Library-matched metabolites in cell pellets of Stanieria cyanosphaera SAG 33.87

Stanieria cyanosphaera is a cyanobacterium of the order Pleurocapsales that reproduces by releasing many small cells, called baeocytes. Shaking-flask cultures were centrifuged, and the pellets were extracted with 80% methanol for untargeted LC-MS/MS. Compounds were named by matching their fragment spectra to libraries.

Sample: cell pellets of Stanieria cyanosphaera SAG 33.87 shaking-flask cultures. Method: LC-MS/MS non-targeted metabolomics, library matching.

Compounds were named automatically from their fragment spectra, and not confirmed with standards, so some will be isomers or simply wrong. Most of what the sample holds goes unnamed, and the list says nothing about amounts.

6-Propionylpteridine-2,4(1H,3H)-dione; Arginine; Dihydroactinidiolide; Ergothioneine; gamma-Glutamylmethionine; Glu-Tyr; Lumichrome; N-Acetylglutamic acid.

The pteridines include a propionyl-substituted lumazine-type compound, 6-propionylpteridine-2,4(1H,3H)-dione, alongside ergothioneine and the riboflavin breakdown product lumichrome. N-acetylglutamic acid is an early intermediate in arginine biosynthesis, and arginine itself was also matched.